PLEOSDRAFT_1071241 Formate dehydrogenase, Pleurotus ostreatus

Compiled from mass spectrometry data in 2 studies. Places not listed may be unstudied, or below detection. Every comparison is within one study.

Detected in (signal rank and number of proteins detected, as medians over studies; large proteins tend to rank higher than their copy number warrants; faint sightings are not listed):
• cultured cells; #280 of 3500 (2 studies, 280 to 290)

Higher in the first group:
• xylose only vs glucose only as carbon source, in Pleurotus ostreatus mycelium grown in submerged culture: 7.1× (n=2)
• 30% glucose/70% xylose vs glucose only as carbon source, in Pleurotus ostreatus mycelium grown in submerged culture: 2.7× (n=2)